# Sphingoid long-chain bases in human Huh7 cells fed oleate versus stearate

Huh7 human hepatoma cells were given 100 µM oleate (cis C18:1) or stearate (saturated C18:0), bound to albumin, for 48 hours, and their sphingolipids were hydrolyzed to free long-chain bases. Serine palmitoyltransferase normally uses palmitoyl-CoA to make C18 bases but can also take stearoyl-CoA, which yields C20 bases.

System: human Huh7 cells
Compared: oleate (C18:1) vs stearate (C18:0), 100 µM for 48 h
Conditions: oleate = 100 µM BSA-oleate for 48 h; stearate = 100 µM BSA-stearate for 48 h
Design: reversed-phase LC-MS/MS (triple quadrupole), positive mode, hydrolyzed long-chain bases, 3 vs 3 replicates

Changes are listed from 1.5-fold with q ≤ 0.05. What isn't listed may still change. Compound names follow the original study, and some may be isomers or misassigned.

Of 7 compounds tested, none was higher and 2 lower in “oleate” than in “stearate”.

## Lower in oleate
Name,Fold,Same direction in
SPB 20:0,10x,3/3
SPB 20:1,4.1x,3/3

The saturated and monounsaturated C20 bases are lower with oleate, and they are far lower than with stearate for every other fatty acid tested too, so the difference mainly reflects stearate feeding raising them rather than oleate lowering them.